Equus caballus FAP Fibroblast activation protein alpha

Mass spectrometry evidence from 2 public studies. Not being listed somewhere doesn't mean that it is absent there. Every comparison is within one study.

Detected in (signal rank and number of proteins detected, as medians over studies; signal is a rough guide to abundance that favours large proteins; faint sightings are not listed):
myofibroblasts	rank 400 of 3200 (1 study)
deep digital flexor tendon	rank 2400 of 3900 (1 study)
common digital extensor tendon	rank 2500 of 3800 (1 study)
superficial digital flexor tendon	rank 3000 of 4600 (1 study)

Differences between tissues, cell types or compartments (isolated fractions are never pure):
superficial digital flexor tendon vs common digital extensor tendon, in Equus caballus: 1.5-fold lower (n=19)